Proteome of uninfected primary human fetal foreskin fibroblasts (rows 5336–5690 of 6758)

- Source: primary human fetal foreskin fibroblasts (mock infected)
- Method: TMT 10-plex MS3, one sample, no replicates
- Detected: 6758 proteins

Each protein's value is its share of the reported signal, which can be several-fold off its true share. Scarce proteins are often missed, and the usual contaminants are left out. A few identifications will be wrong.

rank	symbol	protein name	amount (ppm)
5336	UNC119B	Protein unc-119 homolog B	19
5337	DHPS	Deoxyhypusine synthase	19
5338	TBC1D10A	TBC1 domain family member 10A	19
5339	NEO1	Neogenin	19
5340	TCEA2	Transcription elongation factor A protein 2	19
5341	VARS2	Valine--tRNA ligase, mitochondrial	19
5342	CHD9	Chromodomain-helicase-DNA-binding protein 9	19
5343	GRAMD1C	Protein Aster-C	19
5344	SPOCK1	Testican-1	19
5345	MAP3K3	Mitogen-activated protein kinase kinase kinase 3	19
5346	RNF130	E3 ubiquitin-protein ligase RNF130	19
5347	EPHB4	Ephrin type-B receptor 4	19
5348	MARCHF5	E3 ubiquitin-protein ligase MARCHF5	19
5349	BUD13	BUD13 homolog	19
5350	TRMU	Mitochondrial tRNA-specific 2-thiouridylase 1	19
5351	LRCH1	Leucine-rich repeat and calponin homology domain-containing protein 1	19
5352	EDRF1	Erythroid differentiation-related factor 1	19
5353	SMAP1	Stromal membrane-associated protein 1	19
5354	KCTD18	BTB/POZ domain-containing protein KCTD18	19
5355	IRF2BP2	Interferon regulatory factor 2-binding protein 2	19
5356	FAM210A	Protein FAM210A	19
5357	ARHGAP22	Rho GTPase-activating protein 22	19
5358	EIF4E2	Eukaryotic translation initiation factor 4E type 2	19
5359	KANSL1	KAT8 regulatory NSL complex subunit 1	19
5360	CEP192	Centrosomal protein of 192 kDa	19
5361	GON4L	GON-4-like protein	19
5362	LTBP3	Latent-transforming growth factor beta-binding protein 3	19
5363	MPP7	MAGUK p55 subfamily member 7	19
5364	DDX60	Probable ATP-dependent RNA helicase DDX60	19
5365	CDH4	Cadherin-4	19
5366	ALG1	Chitobiosyldiphosphodolichol beta-mannosyltransferase	19
5367	MAD2L1	Mitotic spindle assembly checkpoint protein MAD2A	19
5368	EFCAB14	EF-hand calcium-binding domain-containing protein 14	19
5369	ATP11A	Phospholipid-transporting ATPase IH	19
5370	NQO2	Ribosyldihydronicotinamide dehydrogenase [quinone]	19
5371	RIMOC1	RAB7A-interacting MON1-CCZ1 complex subunit 1	19
5372	GPCPD1	Glycerophosphocholine phosphodiesterase GPCPD1	19
5373	RAP1A	Ras-related protein Rap-1A	19
5374	TMEM65	Transmembrane protein 65	19
5375	LGMN	Legumain	19
5376	MYO9A	Unconventional myosin-IXa	19
5377	TTC21B	Tetratricopeptide repeat protein 21B	19
5378	CHCHD4	Mitochondrial intermembrane space import and assembly protein 40	19
5379	COA4	Cytochrome c oxidase assembly factor 4 homolog, mitochondrial	19
5380	MAU2	MAU2 chromatid cohesion factor homolog	19
5381	PPTC7	Protein phosphatase PTC7 homolog	19
5382	CACHD1	VWFA and cache domain-containing protein 1	19
5383	EMP3	Epithelial membrane protein 3	19
5384	TRMT13	tRNA:m(4)X modification enzyme TRM13 homolog	19
5385	HGH1	Protein HGH1 homolog	19
5386	CDKN2A	Cyclin-dependent kinase inhibitor 2A	19
5387	PLEKHG2	Pleckstrin homology domain-containing family G member 2	19
5388	C1orf52	UPF0690 protein C1orf52	19
5389	CIP2A	Protein CIP2A	19
5390	RFX5	DNA-binding protein RFX5	19
5391	SENP6	Sentrin-specific protease 6	19
5392	APC	Adenomatous polyposis coli protein	19
5393	PPP1R12B	Protein phosphatase 1 regulatory subunit 12B	19
5394	TEP1	Telomerase protein component 1	19
5395	MIS18BP1	Mis18-binding protein 1	19
5396	MTMR3	Phosphatidylinositol-3,5-bisphosphate 3-phosphatase MTMR3	19
5397	NEDD4L	E3 ubiquitin-protein ligase NEDD4-like	19
5398	WIPF2	WAS/WASL-interacting protein family member 2	19
5399	WDR41	WD repeat-containing protein 41	19
5400	ACYP2	Acylphosphatase-2	19
5401	OCC1	Overexpressed in colon carcinoma 1 protein	19
5402	PCYOX1L	Prenylcysteine oxidase 1-like	19
5403	ZNF277	Zinc finger protein 277	19
5404	WDR20	WD repeat-containing protein 20	19
5405	ZNF185	Zinc finger protein 185	19
5406	ATP5F1D	ATP synthase F(1) complex subunit delta, mitochondrial	19
5407	MAFG	Transcription factor MafG	19
5408	CASP8	Caspase-8	19
5409	CDT1	DNA replication factor Cdt1	19
5410	CCDC59	Thyroid transcription factor 1-associated protein 26	19
5411	CDC26	Anaphase-promoting complex subunit CDC26	18
5412	CDK16	Cyclin-dependent kinase 16	18
5413	PVR	Poliovirus receptor	18
5414	RBBP9	Serine hydrolase RBBP9	18
5415	TEAD1	Transcriptional enhancer factor TEF-1	18
5416	HERPUD1	Homocysteine-responsive endoplasmic reticulum-resident ubiquitin-like domain member 1 protein	18
5417	UBOX5	RING finger protein 37	18
5418	IFNAR1	Interferon alpha/beta receptor 1	18
5419	AGPAT2	1-acyl-sn-glycerol-3-phosphate acyltransferase beta	18
5420	BAD	Bcl2-associated agonist of cell death	18
5421	ICAM5	Intercellular adhesion molecule 5	18
5422	LAMTOR2	Ragulator complex protein LAMTOR2	18
5423	PCBD1	Pterin-4-alpha-carbinolamine dehydratase	18
5424	MED18	Mediator of RNA polymerase II transcription subunit 18	18
5425	MSRB3	Methionine-R-sulfoxide reductase B3	18
5426	PPP1R11	E3 ubiquitin-protein ligase PPP1R11	18
5427	PIP4P1	Type 1 phosphatidylinositol 4,5-bisphosphate 4-phosphatase	18
5428	DPYD	Dihydropyrimidine dehydrogenase [NADP(+)]	18
5429	ACOT8	Acyl-coenzyme A thioesterase 8	18
5430	TBCC	Tubulin-specific chaperone C	18
5431	GCNT1	Beta-1,3-galactosyl-O-glycosyl-glycoprotein beta-1,6-N-acetylglucosaminyltransferase	18
5432	MPV17	Mitochondrial inner membrane protein Mpv17	18
5433	GANC	Neutral alpha-glucosidase C	18
5434	NOB1	RNA-binding protein NOB1	18
5435	FIGNL1	Fidgetin-like protein 1	18
5436	XIAP	E3 ubiquitin-protein ligase XIAP	18
5437	GALM	Galactose mutarotase	18
5438	HDHD3	Haloacid dehalogenase-like hydrolase domain-containing protein 3	18
5439	CAAP1	Caspase activity and apoptosis inhibitor 1	18
5440	MRPL21	Large ribosomal subunit protein bL21m	18
5441	RWDD4	RWD domain-containing protein 4	18
5442	MCFD2	Multiple coagulation factor deficiency protein 2	18
5443	RPS29	Small ribosomal subunit protein uS14	18
5444	PEAR1	Platelet endothelial aggregation receptor 1	18
5445	CHCHD1	Small ribosomal subunit protein mS37	18
5446	ALPL	Alkaline phosphatase, tissue-nonspecific isozyme	18
5447	PPP2R5B	Serine/threonine-protein phosphatase 2A 56 kDa regulatory subunit beta isoform	18
5448	KDM4B	Lysine-specific demethylase 4B	18
5449	FERRY3	Ferry endosomal RAB5 effector complex subunit 3	18
5450	FOSL2	Fos-related antigen 2	18
5451	KLHL20	Kelch-like protein 20	18
5452	FADS3	Fatty acid desaturase 3	18
5453	DENND3	DENN domain-containing protein 3	18
5454	CHPF	Chondroitin sulfate synthase 2	18
5455	BRAF	Serine/threonine-protein kinase B-raf	18
5456	TOM1L1	TOM1-like protein 1	18
5457	PKN1	Serine/threonine-protein kinase N1	18
5458	TSR3	18S rRNA aminocarboxypropyltransferase	18
5459	MAPK13	Mitogen-activated protein kinase 13	18
5460	MRTFB	Myocardin-related transcription factor B	18
5461	TBC1D20	TBC1 domain family member 20	18
5462	LRR1	Leucine-rich repeat protein 1	18
5463	GUK1	Guanylate kinase	18
5464	SCYL3	Protein-associating with the carboxyl-terminal domain of ezrin	18
5465	RASA4B	Ras GTPase-activating protein 4B	18
5466	RNPC3	RNA-binding region-containing protein 3	18
5467	MMADHC	Cobalamin trafficking protein CblD	18
5468	TTF1	Transcription termination factor 1	18
5469	TP53I11	Tumor protein p53-inducible protein 11	18
5470	PAFAH2	Platelet-activating factor acetylhydrolase 2, cytoplasmic	18
5471	RNF181	E3 ubiquitin-protein ligase RNF181	18
5472	RELL1	RELT-like protein 1	18
5473	SH2D4A	SH2 domain-containing protein 4A	18
5474	ARNT	Aryl hydrocarbon receptor nuclear translocator	18
5475	ARHGAP44	Rho GTPase-activating protein 44	18
5476	PIAS4	E3 SUMO-protein ligase PIAS4	18
5477	TRPM4	Transient receptor potential cation channel subfamily M member 4	18
5478	HYPK	Huntingtin-interacting protein K	18
5479	CD274	Programmed cell death 1 ligand 1	18
5480	SHOC2	Leucine-rich repeat protein SHOC-2	18
5481	TRIM11	E3 ubiquitin-protein ligase TRIM11	18
5482	ANKRD50	Ankyrin repeat domain-containing protein 50	18
5483	SPOUT1	28S rRNA (uridine-N(3))-methyltransferase	17
5484	ELAVL4	ELAV-like protein 4	17
5485	AKTIP	AKT-interacting protein	17
5486	UBE2A	Ubiquitin-conjugating enzyme E2 A	17
5487	DHX34	Probable ATP-dependent RNA helicase DHX34	17
5488	ABHD12	Lysophosphatidylserine lipase ABHD12	17
5489	OTC	Ornithine transcarbamylase, mitochondrial	17
5490	TFE3	Transcription factor E3	17
5491	EPB41L5	Band 4.1-like protein 5	17
5492	GGCT	Gamma-glutamylcyclotransferase	17
5493	HK3	Hexokinase-3	17
5494	TSPYL5	Testis-specific Y-encoded-like protein 5	17
5495	CAMK1D	Calcium/calmodulin-dependent protein kinase type 1D	17
5496	MAP1LC3A	Microtubule-associated protein 1 light chain 3 alpha	17
5497	ATXN3	Ataxin-3	17
5498	COASY	Bifunctional coenzyme A synthase	17
5499	ATG13	Autophagy-related protein 13	17
5500	RFK	Riboflavin kinase	17
5501	SLC39A7	Zinc transporter SLC39A7	17
5502	DNLZ	DNL-type zinc finger protein	17
5503	RAB33A	Ras-related protein Rab-33A	17
5504	BLTP1	Bridge-like lipid transfer protein family member 1	17
5505	TRPM7	Transient receptor potential cation channel subfamily M member 7	17
5506	YIPF6	Protein YIPF6	17
5507	SLC9A6	Sodium/hydrogen exchanger 6	17
5508	MRPL34	Large ribosomal subunit protein bL34m	17
5509	KIAA1671	Uncharacterized protein KIAA1671	17
5510	P2RX4	P2X purinoceptor 4	17
5511	TERF1	Telomeric repeat-binding factor 1	17
5512	C2CD2	C2 domain-containing protein 2	17
5513	RAD54L2	Helicase ARIP4	17
5514	TRIR	Telomerase RNA component interacting RNase	17
5515	GGT5	Glutathione hydrolase 5 proenzyme	17
5516	MID1	E3 ubiquitin-protein ligase Midline-1	17
5517	HPS6	BLOC-2 complex member HPS6	17
5518	PTPN14	Tyrosine-protein phosphatase non-receptor type 14	17
5519	CCNA2	Cyclin-A2	17
5520	NUBPL	Iron-sulfur cluster transfer protein NUBPL	17
5521	RPRD1A	Regulation of nuclear pre-mRNA domain-containing protein 1A	17
5522	TIMM21	Mitochondrial import inner membrane translocase subunit Tim21	17
5523	TP53	Cellular tumor antigen p53	17
5524	KDM5C	Lysine-specific demethylase 5C	17
5525	POC1A	POC1 centriolar protein homolog A	17
5526	CCDC117	Coiled-coil domain-containing protein 117	17
5527	SAYSD1	SAYSvFN domain-containing protein 1	17
5528	DERPC	Decreased expression in renal and prostate cancer protein	17
5529	RASA4	Ras GTPase-activating protein 4	17
5530	SNRPE	Small nuclear ribonucleoprotein E	17
5531	UCKL1	Uridine-cytidine kinase-like 1	17
5532	RPUSD3	Mitochondrial mRNA pseudouridine synthase RPUSD3	17
5533	ALDH16A1	Aldehyde dehydrogenase family 16 member A1	17
5534	RAD17	Cell cycle checkpoint protein RAD17	17
5535	MED26	Mediator of RNA polymerase II transcription subunit 26	17
5536	ICE1	Little elongation complex subunit 1	17
5537	RPS6KA5	Ribosomal protein S6 kinase alpha-5	17
5538	DNAJB5	DnaJ homolog subfamily B member 5	17
5539	MED31	Mediator of RNA polymerase II transcription subunit 31	17
5540	LYRM7	Complex III assembly factor LYRM7	17
5541	PEX3	Peroxisomal biogenesis factor 3	17
5542	LLGL2	LLGL scribble cell polarity complex component 2	17
5543	UBP1	Upstream-binding protein 1	17
5544	STK11IP	Serine/threonine-protein kinase 11-interacting protein	17
5545	ERICH1	Glutamate-rich protein 1	17
5546	TAPT1	Transmembrane anterior posterior transformation protein 1 homolog	17
5547	FAM168A	Protein FAM168A	17
5548	PNPLA4	Patatin-like phospholipase domain-containing protein 4	17
5549	SPPL2B	Signal peptide peptidase-like 2B	17
5550	KIF3C	Kinesin-like protein KIF3C	17
5551	AP1S2	AP-1 complex subunit sigma-2	17
5552	POM121C	Nuclear envelope pore membrane protein POM 121C	17
5553	GINS3	DNA replication complex GINS protein PSF3	17
5554	TOMM20	Mitochondrial import receptor subunit TOM20 homolog	17
5555	SLC12A5	Solute carrier family 12 member 5	17
5556	RETREG3	Reticulophagy regulator 3	16
5557	AKAP10	A-kinase anchor protein 10, mitochondrial	16
5558	DHRS4L1	Putative dehydrogenase/reductase SDR family member 4-like 1	16
5559	ZBTB1	Zinc finger and BTB domain-containing protein 1	16
5560	HMG20B	SWI/SNF-related matrix-associated actin-dependent regulator of chromatin subfamily E member 1-related	16
5561	PFDN4	Prefoldin subunit 4	16
5562	NDUFA3	NADH dehydrogenase [ubiquinone] 1 alpha subcomplex subunit 3	16
5563	FMC1	Protein FMC1 homolog	16
5564	FARS2	Phenylalanine--tRNA ligase, mitochondrial	16
5565	POLA2	DNA polymerase alpha subunit B	16
5566	GRPEL2	GrpE protein homolog 2, mitochondrial	16
5567	RAMAC	RNA guanine-N7 methyltransferase activating subunit	16
5568	NCAM1	Neural cell adhesion molecule 1	16
5569	EMILIN2	EMILIN-2	16
5570	C5orf24	UPF0461 protein C5orf24	16
5571	HYCC1	Hyccin	16
5572	SLC25A32	Solute carrier family 25 member 32	16
5573	MRPL54	Large ribosomal subunit protein mL54	16
5574	AURKA	Aurora kinase A	16
5575	ORC6	Origin recognition complex subunit 6	16
5576	PAMR1	Inactive serine protease PAMR1	16
5577	ABHD5	1-acylglycerol-3-phosphate O-acyltransferase ABHD5	16
5578	TOR2A	Torsin-2A	16
5579	SHFL	Shiftless antiviral inhibitor of ribosomal frameshifting protein	16
5580	DHX35	Probable ATP-dependent RNA helicase DHX35	16
5581	NPM3	Nucleoplasmin-3	16
5582	WWP2	NEDD4-like E3 ubiquitin-protein ligase WWP2	16
5583	PYCR3	Pyrroline-5-carboxylate reductase 3	16
5584	ANKRD52	Serine/threonine-protein phosphatase 6 regulatory ankyrin repeat subunit C	16
5585	RPA2	Replication protein A 32 kDa subunit	16
5586	CERS5	Ceramide synthase 5	16
5587	IFT81	Intraflagellar transport protein 81 homolog	16
5588	GSE1	Genetic suppressor element 1	16
5589	CNOT8	CCR4-NOT transcription complex subunit 8	16
5590	FMNL1	Formin-like protein 1	16
5591	NUBP2	Cytosolic Fe-S cluster assembly factor NUBP2	16
5592	CDKN1A	Cyclin-dependent kinase inhibitor 1	16
5593	MED27	Mediator of RNA polymerase II transcription subunit 27	16
5594	CASP6	Caspase-6	16
5595	SCAMP2	Secretory carrier-associated membrane protein 2	16
5596	ACOT11	Acyl-coenzyme A thioesterase 11	16
5597	TBPL1	TATA box-binding protein-like 1	16
5598	FBLN5	Fibulin-5	16
5599	TRAPPC4	Trafficking protein particle complex subunit 4	16
5600	NUDT1	Oxidized purine nucleoside triphosphate hydrolase	16
5601	SGPP1	Sphingosine-1-phosphate phosphatase 1	16
5602	TDG	G/T mismatch-specific thymine DNA glycosylase	16
5603	PTCD2	Pentatricopeptide repeat-containing protein 2, mitochondrial	16
5604	GNAI1	Guanine nucleotide-binding protein G(i) subunit alpha-1	16
5605	BORCS8	BLOC-1-related complex subunit 8	16
5606	CWF19L2	CWF19-like protein 2	16
5607	TRAPPC2	Trafficking protein particle complex subunit 2	16
5608	MINK1	Misshapen-like kinase 1	16
5609	LARP1B	La-related protein 1B	16
5610	BNIP3L	BCL2/adenovirus E1B 19 kDa protein-interacting protein 3-like	16
5611	ABHD17B	Alpha/beta hydrolase domain-containing protein 17B	16
5612	RPP14	Ribonuclease P protein subunit p14	16
5613	BLOC1S2	Biogenesis of lysosome-related organelles complex 1 subunit 2	16
5614	MTHFSD	Methenyltetrahydrofolate synthase domain-containing protein	16
5615	PIK3CD	Phosphatidylinositol 4,5-bisphosphate 3-kinase catalytic subunit delta isoform	16
5616	EBAG9	Receptor-binding cancer antigen expressed on SiSo cells	16
5617	TENM3	Teneurin-3	16
5618	MGMT	Methylated-DNA--protein-cysteine methyltransferase	16
5619	AAMDC	Mth938 domain-containing protein	16
5620	DCTPP1	dCTP pyrophosphatase 1	16
5621	ALG9	Alpha-1,2-mannosyltransferase ALG9	16
5622	WDR35	WD repeat-containing protein 35	15
5623	ZYG11B	Protein zyg-11 homolog B	15
5624	GGA2	ADP-ribosylation factor-binding protein GGA2	15
5625	SHROOM2	Protein Shroom2	15
5626	SAP30L	Histone deacetylase complex subunit SAP30L	15
5627	TMT1A	Thiol S-methyltransferase TMT1A	15
5628	PARG	Poly(ADP-ribose) glycohydrolase	15
5629	BABAM2	BRISC and BRCA1-A complex member 2	15
5630	SCRN2	Secernin-2	15
5631	NUDCD2	NudC domain-containing protein 2	15
5632	NAA20	N-alpha-acetyltransferase 20	15
5633	TMEM168	Transmembrane protein 168	15
5634	DCTN6	Dynactin subunit 6	15
5635	GMPR	GMP reductase 1	15
5636	MRPL57	Large ribosomal subunit protein mL63	15
5637	SSX2IP	Afadin- and alpha-actinin-binding protein	15
5638	WWTR1	WW domain-containing transcription regulator protein 1	15
5639	JUN	Transcription factor Jun	15
5640	TUT4	Terminal uridylyltransferase 4	15
5641	TMEM120B	Transmembrane protein 120B	15
5642	ERCC1	DNA excision repair protein ERCC-1	15
5643	LAMA3	Laminin subunit alpha-3	15
5644	DNAJB9	DnaJ homolog subfamily B member 9	15
5645	PRELID1	PRELI domain-containing protein 1, mitochondrial	15
5646	NR2C2	Nuclear receptor subfamily 2 group C member 2	15
5647	CENPE	Centromere-associated protein E	15
5648	EIF1AD	Probable RNA-binding protein EIF1AD	15
5649	CHD7	Chromodomain-helicase-DNA-binding protein 7	15
5650	POLR2H	DNA-directed RNA polymerases I, II, and III subunit RPABC3	15
5651	NXT2	NTF2-related export protein 2	15
5652	SCD5	Stearoyl-CoA desaturase 5	15
5653	RNF175	RING finger protein 175	15
5654	SPAG1	Sperm-associated antigen 1	15
5655	ARHGEF6	Rho guanine nucleotide exchange factor 6	15
5656	MMAB	Corrinoid adenosyltransferase MMAB	15
5657	VPS13B	Intermembrane lipid transfer protein VPS13B	15
5658	CHST12	Carbohydrate sulfotransferase 12	15
5659	NCAPG2	Condensin-2 complex subunit G2	15
5660	LSM12	Protein LSM12	15
5661	COQ9	Ubiquinone biosynthesis protein COQ9, mitochondrial	15
5662	MMAA	Methylmalonic aciduria type A protein, mitochondrial	15
5663	HMGN4	High mobility group nucleosome-binding domain-containing protein 4	15
5664	RNF123	E3 ubiquitin-protein ligase RNF123	15
5665	DTD1	D-aminoacyl-tRNA deacylase 1	15
5666	LRCH4	Leucine-rich repeat and calponin homology domain-containing protein 4	15
5667	RBSN	Rabenosyn-5	15
5668	NHSL3	NHS-like protein 3	15
5669	TRAFD1	TRAF-type zinc finger domain-containing protein 1	15
5670	C11orf54	Ester hydrolase C11orf54	15
5671	WDR81	WD repeat-containing protein 81	15
5672	TMEM106B	Transmembrane protein 106B	15
5673	BBS2	BBSome complex member BBS2	15
5674	FBXO2	F-box only protein 2	15
5675	YIF1B	Protein YIF1B	15
5676	KATNA1	Katanin p60 ATPase-containing subunit A1	15
5677	CLK3	Dual specificity protein kinase CLK3	15
5678	LMBRD2	G-protein coupled receptor-associated protein LMBRD2	15
5679	PPP1CC	Serine/threonine-protein phosphatase PP1-gamma catalytic subunit	15
5680	RABL6	Rab-like protein 6	15
5681	BET1L	BET1-like protein	15
5682	RERE	Arginine-glutamic acid dipeptide repeats protein	15
5683	CPM	Carboxypeptidase M	15
5684	NSMCE4A	Non-structural maintenance of chromosomes element 4 homolog A	15
5685	TIMELESS	Protein timeless homolog	15
5686	ASPM	Abnormal spindle-like microcephaly-associated protein	15
5687	RNF25	E3 ubiquitin-protein ligase RNF25	15
5688	AK6	Adenylate kinase isoenzyme 6	15
5689	MAGI2	Membrane-associated guanylate kinase, WW and PDZ domain-containing protein 2	15
5690	BLTP2	Bridge-like lipid transfer protein family member 2	15